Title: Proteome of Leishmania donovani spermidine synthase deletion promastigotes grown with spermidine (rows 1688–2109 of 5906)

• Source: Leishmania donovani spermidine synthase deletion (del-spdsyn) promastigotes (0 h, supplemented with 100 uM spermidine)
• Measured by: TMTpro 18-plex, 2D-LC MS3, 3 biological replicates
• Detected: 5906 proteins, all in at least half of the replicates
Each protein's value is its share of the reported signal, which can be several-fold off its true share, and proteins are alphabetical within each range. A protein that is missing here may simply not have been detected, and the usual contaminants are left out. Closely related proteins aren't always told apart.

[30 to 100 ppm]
Symbol	Protein name
LDBPK_010050	Propionyl-CoA carboxylase
LDBPK_010190	cwf21 domain-containing protein
LDBPK_010330	Poly(A) export protein, putative
LDBPK_010470	Alpha/beta-hydrolase-like protein
LDBPK_020020	Cytochrome b-domain protein, putative
LDBPK_020130	Conserved oligomeric Golgi complex subunit 1
LDBPK_020230	Small GTP binding protein rab6-like protein
LDBPK_020670	Cilia- and flagella-associated protein 58 central coiled coil domain-containing protein
LDBPK_030070	Glycerol-3-phosphate acyl transferase
LDBPK_030750	Ubiquitin-like domain-containing protein
LDBPK_030910	Amidohydro_3 domain-containing protein
LDBPK_040260	Uncharacterized protein
LDBPK_040570	Spermidine synthase, putative
LDBPK_040580	Uncharacterized protein
LDBPK_040690	Axonemal dynein light chain, putative
LDBPK_041240	Uncharacterized protein
LDBPK_044300	AAA domain family protein
LDBPK_044330	HRDC domain-containing protein
LDBPK_050150	Leucine Rich repeat family protein
LDBPK_050280	Very-long-chain (3R)-3-hydroxyacyl-CoA dehydratase
LDBPK_050520	Nuclear receptor binding factor-like protein
LDBPK_050580	Uncharacterized protein
LDBPK_050850	C2HC/C3H-type domain-containing protein
LDBPK_050970	3-mercaptopyruvate sulfurtransferase
LDBPK_051030	Uncharacterized protein
LDBPK_051060	ATPase, putative
LDBPK_060220	Uncharacterized protein
LDBPK_060900	Uncharacterized protein
LDBPK_060980	Glutamine--fructose-6-phosphate transaminase (isomerizing)
LDBPK_061060	G-patch domain-containing protein
LDBPK_070230	Golgi/lysosome glycoprotein, putative
LDBPK_070270	SEC7 domain-containing protein
LDBPK_070360	CDP-diacylglycerol--glycerol-3-phosphate 3-phosphatidyltransferase
LDBPK_070530	DHC_N2 domain-containing protein
LDBPK_070790	Centrin, putative
LDBPK_070930	Phosphoacetylglucosamine mutase
LDBPK_071000	Ubiquitin-conjugating enzyme e2, putative
LDBPK_071090	DUF3437 domain-containing protein
LDBPK_071180	Peptidyl-prolyl cis-trans isomerase
LDBPK_071260	Fatty acid desaturase, putative
LDBPK_071300	Proteasome regulatory non-ATP-ase subunit, putative
LDBPK_080080	ATP-dependent RNA helicase eIF4A
LDBPK_080230	Ubiquitin-activating enzyme-like protein
LDBPK_080240	ABC1 domain-containing protein
LDBPK_080580	Uncharacterized protein
LDBPK_081040	Phosphoribosylpyrophosphate synthetase
LDBPK_081190	Uncharacterized protein
LDBPK_081680	Mitochondrial carrier protein, putative
LDBPK_090020	Uncharacterized protein
LDBPK_090030	Uncharacterized protein
LDBPK_090580	Leucine-rich repeat protein, putative
LDBPK_090660	Glucosidase II beta subunit-like family protein
LDBPK_090800	Acyl-CoA binding protein, putative
LDBPK_090810	Uncharacterized protein
LDBPK_091040	Uncharacterized protein
LDBPK_100080	SRP40_C domain-containing protein
LDBPK_100240	Uncharacterized protein
LDBPK_100580	Uncharacterized protein
LDBPK_100650	ABC1 domain-containing protein
LDBPK_100790	Uncharacterized protein
LDBPK_100980	Uncharacterized protein
LDBPK_101120	CH_2 domain-containing protein
LDBPK_101380	Uncharacterized protein
LDBPK_110080	RRM domain-containing protein
LDBPK_110140	PSP1 C-terminal domain-containing protein
LDBPK_110220	4a-hydroxytetrahydrobiopterin dehydratase
LDBPK_110380	DUF2779 domain-containing protein
LDBPK_110700	Ankyrin repeats (3 copies) family protein
LDBPK_111270	TatD related deoxyribonuclease, putative
LDBPK_111320	Flagellar-associated PapD-like family protein
LDBPK_120010	Translation_initiation_factor_EIF-2b_alpha_subuni t_putative/GeneDB:LmjF.12.0010
LDBPK_120400	UTP23 sensor motif region domain-containing protein
LDBPK_120800	Uncharacterized protein
LDBPK_130080	Mitochondrial DNA polymerase I protein B, putative
LDBPK_130440	Uncharacterized protein
LDBPK_130540	Palmitoyltransferase
LDBPK_130560	Lectin, putative
LDBPK_130670	Protein kinase, putative
LDBPK_130860	Uncharacterized protein
LDBPK_130870	AMP deaminase, putative
LDBPK_131040	AB hydrolase-1 domain-containing protein
LDBPK_131050	Uncharacterized protein
LDBPK_131620	Ras-like small GTPases, putative
LDBPK_140210	DUF4201 domain-containing protein
LDBPK_140260	VWFA domain-containing protein
LDBPK_140400	Uncharacterized protein
LDBPK_140530	HYPK_UBA domain-containing protein
LDBPK_140760	Elongation of fatty acids protein
LDBPK_141260	Poly(A) polymerase
LDBPK_150130	ATP-dependent RNA helicase, putative
LDBPK_150200	Cytochrome b5 heme-binding domain-containing protein
LDBPK_150290	Uncharacterized protein
LDBPK_150460	Uncharacterized protein
LDBPK_150700	Rix1 complex component involved in 60S ribosome maturation, putative
LDBPK_150870	GDP dissociation inhibitor family protein
LDBPK_151200	60S acidic ribosomal protein P2
LDBPK_151350	Actin-like protein, putative
LDBPK_151450	Uncharacterized protein
LDBPK_151530	Ribonucloprotein
LDBPK_160390	Tubulin tyrosine ligase, putative
LDBPK_160420	Uncharacterized protein
LDBPK_160690	eIF2A domain-containing protein
LDBPK_160730	Ubiquitin hydrolase, putative
LDBPK_161180	WW domain-containing protein
LDBPK_161470	Uncharacterized protein
LDBPK_161580	Uncharacterized protein
LDBPK_161760	Clu domain-containing protein
LDBPK_170540	Uncharacterized protein
LDBPK_170850	Myb-like DNA-binding domain containing protein, putative
LDBPK_170940	Uncharacterized protein
LDBPK_170960	Uncharacterized protein
LDBPK_171010	PlsC domain-containing protein
LDBPK_171510	Inositol-1-monophosphatase
LDBPK_180230	60S ribosomal protein L7, putative
LDBPK_180330	J domain-containing protein
LDBPK_180450	Carboxypeptidase
LDBPK_180470	Guanine nucleotide-binding protein subunit beta-like protein
LDBPK_180580	Peroxisomal enoyl-coa hydratase, putative
LDBPK_180620	ATP-dependent zinc metallopeptidase, putative
LDBPK_180790	DNA-directed RNA polymerase II, putative
LDBPK_180830	Guanine nucleotide-binding protein subunit beta-like protein
LDBPK_181340	Uncharacterized protein
LDBPK_190170	Mitogen activated protein kinase, putative
LDBPK_190210	Polyprenyl synthase, putative
LDBPK_190340	Calcyphosin
LDBPK_190740	Vacuolar protein-sorting-associated protein 36
LDBPK_191240	Peroxin-12
LDBPK_191260	RNA binding protein, putative
LDBPK_191420	Cation transporter, putative
LDBPK_191450	PAP-associated domain-containing protein
LDBPK_200940	Transmembrane protein, conserved
LDBPK_201020	Glutaredoxin, putative
LDBPK_201130	Uncharacterized protein
LDBPK_201140	Non-specific serine/threonine protein kinase
LDBPK_201310	DUF1935 domain-containing protein
LDBPK_201660	Soluble n-ethylmaleimide sensitive factor, putative
LDBPK_201750	Pentatricopeptide repeat domain family protein
LDBPK_210230	Uncharacterized protein
LDBPK_210350	Uncharacterized protein
LDBPK_210580	WD domain, G-beta repeat family protein
LDBPK_210720	Cytosolic Fe-S cluster assembly factor NUBP1 homolog
LDBPK_210990	Xanthine phosphoribosyltransferase
LDBPK_211710	Uncharacterized protein
LDBPK_211740	Uncharacterized protein
LDBPK_211860	Choline dehydrogenase, like protein
LDBPK_212020	Mitochondrial structure specific endonuclease I (SSE-1), putative
LDBPK_212230	BolA-like protein, putative
LDBPK_220200	SEP domain-containing protein
LDBPK_220270	DNA primase
LDBPK_220520	Guide RNA associated protein, GAP2, putative
LDBPK_220610	SUI1 domain-containing protein
LDBPK_220800	Guanine nucleotide-binding protein subunit beta-like protein
LDBPK_221100	Uncharacterized protein
LDBPK_221230	Protein MAK16 homolog
LDBPK_221450	Ser/thr protein phosphatase, putative
LDBPK_221460	Uncharacterized protein
LDBPK_230660	Uncharacterized protein
LDBPK_230850	PriCT_2 domain-containing protein
LDBPK_231170	Uncharacterized protein
LDBPK_231290	Uncharacterized protein
LDBPK_231500	Uncharacterized protein
LDBPK_231600	Uncharacterized protein
LDBPK_231950	Pre-mRNA-splicing factor Syf1-like N-terminal HAT-repeats domain-containing protein
LDBPK_240090	DUF3592 domain-containing protein
LDBPK_240140	Glycosomal membrane like protein
LDBPK_240150	Uncharacterized protein
LDBPK_240240	ATP-dependent RNA helicase, putative
LDBPK_240250	Uncharacterized protein
LDBPK_240320	Uncharacterized protein
LDBPK_240400	TPR repeat family protein
LDBPK_240540	Uncharacterized protein
LDBPK_241140	Uncharacterized protein
LDBPK_241640	RRM domain-containing protein
LDBPK_241810	GCV_T domain-containing protein
LDBPK_241920	Hypothetical predicted multi-pass transmembrane protein
LDBPK_242380	Cullin-like protein-like protein
LDBPK_242410	Mitogen-activated protein kinase
LDBPK_250130	Elongation factor, putative
LDBPK_250270	Uncharacterized protein
LDBPK_251040	Fe2OG dioxygenase domain-containing protein
LDBPK_251300	Uncharacterized protein
LDBPK_251360	Serine/threonine-protein phosphatase
LDBPK_251640	Casein kinase I, putative
LDBPK_251750	Uncharacterized protein
LDBPK_251980	Phosphopantothenate--cysteine ligase, putative
LDBPK_252200	KIF-binding protein
LDBPK_260420	Cytosolic Fe-S cluster assembly factor NUBP2 homolog
LDBPK_260460	Importin N-terminal domain-containing protein
LDBPK_260570	Uncharacterized protein
LDBPK_260700	Uncharacterized protein
LDBPK_260810	Uncharacterized protein
LDBPK_260860	Heat shock 70 protein-like protein
LDBPK_260980	Uncharacterized protein
LDBPK_261010	Uncharacterized protein
LDBPK_261030	2Fe-2S ferredoxin-type domain-containing protein
LDBPK_261460	Component of oligomeric Golgi complex 7
LDBPK_261860	Uncharacterized protein
LDBPK_262060	Protein kinase domain-containing protein
LDBPK_262160	FtsJ domain-containing protein
LDBPK_262280	Uncharacterized protein
LDBPK_262310	Uncharacterized protein
LDBPK_262390	HECT-domain (Ubiquitin-transferase) family protein
LDBPK_262440	MATH domain-containing protein
LDBPK_262590	Uncharacterized protein
LDBPK_270090	Cytochrome p450-like protein
LDBPK_270310	Methylmalonyl-CoA mutase
LDBPK_270550	Uncharacterized protein
LDBPK_270580	Reductase, putative
LDBPK_271350	Uncharacterized protein
LDBPK_271360	CBF domain-containing protein
LDBPK_271890	Small nuclear ribonucleoprotein protein, putative
LDBPK_272050	Uncharacterized protein
LDBPK_272140	Ribosomal protein L11, putative
LDBPK_272170	Uncharacterized protein
LDBPK_280040	Uncharacterized protein
LDBPK_280090	ATP pyrophosphate-lyase
LDBPK_280310	Ribonuclease II-like protein, putative
LDBPK_280540	Uncharacterized protein
LDBPK_280590	VPS37 C-terminal domain-containing protein
LDBPK_281200	Ubiquitin-like domain-containing protein
LDBPK_281230	Amastin surface glycofamily protein
LDBPK_281760	DUF3342 domain-containing protein
LDBPK_282100	Ribose 5-phosphate isomerase, putative
LDBPK_282210	Threonylcarbamoyl-AMP synthase
LDBPK_282330	Uncharacterized protein
LDBPK_282710	R3H domain-containing protein
LDBPK_282870	Serine/threonine-protein phosphatase
LDBPK_282900	Uncharacterized protein
LDBPK_283250	Glucosamine 6-phosphate N-acetyltransferase
LDBPK_290030	Ribosomal protein L3-like protein
LDBPK_290290	D-lactate dehydrogenase-like protein
LDBPK_290440	Uncharacterized protein
LDBPK_290780	U3 small nucleolar ribonucleoprotein protein MPP10, putative
LDBPK_291230	Tryparedoxin-like protein
LDBPK_291390	Uncharacterized protein
LDBPK_291680	Glutamamyl carboxypeptidase, putative
LDBPK_291700	UBA domain-containing protein
LDBPK_291820	Uncharacterized protein
LDBPK_291940	Omp85 domain-containing protein
LDBPK_292140	Serine/threonine protein kinase, putative
LDBPK_292220	DUF4139 domain-containing protein
LDBPK_292230	UDP-glucose:Glycoprotein Glucosyltransferase, putative
LDBPK_292700	Doublecortin domain-containing protein
LDBPK_292790	Uncharacterized protein
LDBPK_292820	Beta_helix domain-containing protein
LDBPK_300050	MATH domain-containing protein
LDBPK_300080	Mitotic cyclin, putative
LDBPK_300360	Transmembrane 9 superfamily member
LDBPK_300370	Mitogen-activated protein kinase
LDBPK_300420	Guanine nucleotide-binding protein subunit beta-like protein
LDBPK_300440	Sulfhydryl oxidase
LDBPK_300590	Spliceosome-associated protein, putative
LDBPK_300610	Uncharacterized protein
LDBPK_300720	Nuclear movement protein, putative
LDBPK_300770	Co-chaperone, GrpE, putative
LDBPK_300830	Mitochondrial oligo_U binding protein TBRGG1, putative
LDBPK_300990	DUF4139 domain-containing protein
LDBPK_301130	Succinate dehydrogenase assembly factor 2, mitochondrial
LDBPK_301290	RING-type E3 ubiquitin transferase
LDBPK_301360	U3 small nuclear ribonucloprotein (SnRNP), putative
LDBPK_301550	Flavoprotein domain-containing protein
LDBPK_302080	NFACT-R_1 domain-containing protein
LDBPK_302260	Zinc-finger protein, conserved
LDBPK_302400	Uncharacterized protein
LDBPK_302620	Replication factor C, subunit 2, putative
LDBPK_302660	Uncharacterized protein
LDBPK_302750	Uncharacterized protein
LDBPK_302820	Uncharacterized protein
LDBPK_303310	Uncharacterized protein
LDBPK_303610	Cytochrome p450-like protein
LDBPK_310050	Uncharacterized protein
LDBPK_310120	FG-GAP repeat protein, putative
LDBPK_310140	Uncharacterized protein
LDBPK_310560	ATP-binding cassette protein subfamily D, member 2, putative
LDBPK_310620	C-5 sterol desaturase, putative
LDBPK_310710	C2 domain-containing protein
LDBPK_311190	Cytochrome b5 heme-binding domain-containing protein
LDBPK_311580	L51_S25_CI-B8 domain-containing protein
LDBPK_311670	MYND-type domain-containing protein
LDBPK_311700	Uncharacterized protein
LDBPK_312450	WD domain, G-beta repeat family protein
LDBPK_312530	Uncharacterized protein
LDBPK_312650	Ubiquinol-cytochrome-c reductase-like protein
LDBPK_312660	TerD domain family protein
LDBPK_313000	Nucleoporin (NUP54/57), putative
LDBPK_313090	SMK-1 domain-containing protein
LDBPK_313180	Iron/zinc transporter protein-like protein
LDBPK_313240	200 kDa antigen p200
LDBPK_320430	Kinesin motor domain-containing protein
LDBPK_320720	Ribosomal_S4 domain-containing protein
LDBPK_320900	RRM domain-containing protein
LDBPK_321020	Calpain-like cysteine peptidase, putative
LDBPK_321160	Exportin 1, putative
LDBPK_321840	Uncharacterized protein
LDBPK_322130	DUF3456 domain-containing protein
LDBPK_322150	Cop-coated vesicle membrane protein p24, putative
LDBPK_322200	CTP_transf_like domain-containing protein
LDBPK_322540	Cytochrome-b5 reductase, putative
LDBPK_322920	Uncharacterized protein
LDBPK_323010	Phosphatidate cytidylyltransferase
LDBPK_323150	Uncharacterized protein
LDBPK_323240	Roc domain-containing protein
LDBPK_323340	Glutamate-5-semialdehyde dehydrogenase
LDBPK_323430	Cytoplasmic dynein 2 light intermediate chain 1
LDBPK_330220	Uncharacterized protein
LDBPK_330300	Cleavage stimulation factor 50 kDa subunit
LDBPK_330600	Uncharacterized protein
LDBPK_330670	Uncharacterized protein
LDBPK_330770	60S ribosomal protein L6, putative
LDBPK_331010	Nicotinate phosphoribosyltransferase
LDBPK_331020	Uncharacterized protein
LDBPK_331090	Uncharacterized protein
LDBPK_331430	60S ribosome subunit biogenesis protein NIP7 homolog
LDBPK_331540	RRM domain-containing protein
LDBPK_331580	Ubiquitin-like domain-containing protein
LDBPK_331720	Uncharacterized protein
LDBPK_331940	Small GTP-binding protein Rab18, putative
LDBPK_332070	Ribosomal protein L37
LDBPK_332280	Uncharacterized protein
LDBPK_332370	Uncharacterized protein
LDBPK_332410	MYND-type domain-containing protein
LDBPK_332740	Enoyl-CoA hydratase/Enoyl-CoA isomerase/3-hydroxyacyl-CoA dehydrogenase, putative
LDBPK_332760	Signal recognition particle receptor subunit beta
LDBPK_332810	GRIP domain-containing protein
LDBPK_332840	DNA replication licensing factor MCM3
LDBPK_333400	Uncharacterized protein
LDBPK_340130	Adenylate kinase 2
LDBPK_340220	Uncharacterized protein
LDBPK_340230	CS domain-containing protein
LDBPK_340380	DNA-directed RNA polymerase subunit
LDBPK_340570	Leucine rich repeat protein, putative
LDBPK_340580	Uncharacterized protein
LDBPK_340630	Enoyl-[acyl-carrier-protein] reductase, putative
LDBPK_340690	ATP-binding cassette protein subfamily C, member 8, putative
LDBPK_340860	Uncharacterized protein
LDBPK_340960	Uncharacterized protein
LDBPK_341120	SET domain-containing protein
LDBPK_341130	Mitochondrial ATP-dependent zinc metallopeptidase, putative
LDBPK_341470	Uncharacterized protein
LDBPK_341570	EAP30/Vps36 family, putative
LDBPK_341610	Uncharacterized protein
LDBPK_341660	Ubiquitin-conjugating enzyme, putative
LDBPK_341770	Regulator of chromosome condensation (RCC1) repeat family protein
LDBPK_341800	ATP-dependent RNA helicase
LDBPK_342010	Galactose oxidase, central domain family protein
LDBPK_342130	Coiled-coil domain-containing protein 6
LDBPK_342190	Alpha-1,3/1,6-mannosyltransferase ALG2
LDBPK_342200	DNAj-like protein
LDBPK_342220	SEC7 domain-containing protein
LDBPK_342280	Uncharacterized protein
LDBPK_342560	Gpi transamidase component, putative
LDBPK_342840	Rhodanese domain-containing protein
LDBPK_342880	Cytochrome b5 heme-binding domain-containing protein
LDBPK_343300	Peroxin-1
LDBPK_343580	Phosphomannomutase-like protein
LDBPK_343630	Uncharacterized protein
LDBPK_343790	HECT domain-containing protein
LDBPK_343920	GRIP domain-containing protein
LDBPK_344120	H/ACA ribonucleoprotein complex subunit
LDBPK_351010	Uncharacterized protein
LDBPK_351100	Kri1_C domain-containing protein
LDBPK_351120	Rdx family protein
LDBPK_351340	Thioredoxin domain-containing protein
LDBPK_351570	Methyltransferase domain/ubiE/COQ5 methyltransferase family, putative
LDBPK_351700	RNA 3'-terminal phosphate cyclase, putative
LDBPK_351730	Ubiquitinyl hydrolase 1
LDBPK_352490	FAA_hydrolase domain-containing protein
LDBPK_352510	Ribosomal RNA-processing protein 7 C-terminal domain-containing protein
LDBPK_352780	Acyl-CoA dehydrogenase, putative
LDBPK_352820	Uncharacterized protein
LDBPK_352900	RNA polymerase-associated protein LEO1
LDBPK_352950	Uncharacterized protein
LDBPK_353060	Glyoxalase I
LDBPK_353160	Uncharacterized protein
LDBPK_353590	KH domain-containing protein
LDBPK_353610	CRAL-TRIO domain-containing protein
LDBPK_354330	FYVE-type domain-containing protein
LDBPK_354450	LisH domain-containing protein
LDBPK_354470	Uncharacterized protein
LDBPK_354930	Protein FAM184A/B N-terminal domain-containing protein
LDBPK_360370	Nucleolar protein 10
LDBPK_360390	ER membrane protein complex subunit 3
LDBPK_360470	Uncharacterized protein
LDBPK_360590	Ubiquitin-like protein, putative
LDBPK_360870	Uncharacterized protein
LDBPK_361220	Memo-like family protein
LDBPK_361340	Uncharacterized protein
LDBPK_361430	Uncharacterized protein
LDBPK_361650	SCD domain-containing protein
LDBPK_361740	tRNA pseudouridine synthase A, putative
LDBPK_362000	T-lymphocyte triggering factor, putative
LDBPK_362300	SAM_MT_RSMB_NOP domain-containing protein
LDBPK_362610	Hypothetical_protein_conserved
LDBPK_362700	Membrane-bound acid phosphatase
LDBPK_362970	Pre-mRNA splicing factor ATP-dependent RNA helicase, putative
LDBPK_363030	Abnormal spindle-like microcephaly-associated protein ASH domain-containing protein
LDBPK_363270	Uncharacterized protein
LDBPK_363280	Peptidyl-prolyl cis-trans isomerase
LDBPK_363390	Uncharacterized protein
LDBPK_363540	Uncharacterized protein
LDBPK_363650	Uncharacterized protein
LDBPK_363910	NADH dehydrogenase [ubiquinone] 1 alpha subcomplex assembly factor 3
LDBPK_364000	Aminomethyltransferase
LDBPK_364210	Uncharacterized protein
LDBPK_364360	Dynein regulatory complex protein 9
LDBPK_364660	Uncharacterized protein
LDBPK_364720	Uncharacterized protein
LDBPK_364790	PSP1 C-terminal domain-containing protein
LDBPK_364810	WD domain, G-beta repeat family protein
LDBPK_364850	RNA-editing substrate-binding complex 6 protein domain-containing protein
LDBPK_365280	Uncharacterized protein
LDBPK_365310	Uncharacterized protein
LDBPK_365950	CUE domain-containing protein
LDBPK_366000	TRUD domain-containing protein
LDBPK_366100	Kinetoplast-associated protein, putative
LDBPK_366180	Kinetoplast DNA-associated protein, putative
LDBPK_366570	Homocysteine S-methyltransferase, putative
LDBPK_366710	Protein transport protein SEC23
LDBPK_366950	SAS-6_N domain-containing protein
LDBPK_367020	Replication factor C, subunit 5, putative
LDBPK_367040	EF-hand domain-containing protein
LDBPK_367200	EVE domain-containing protein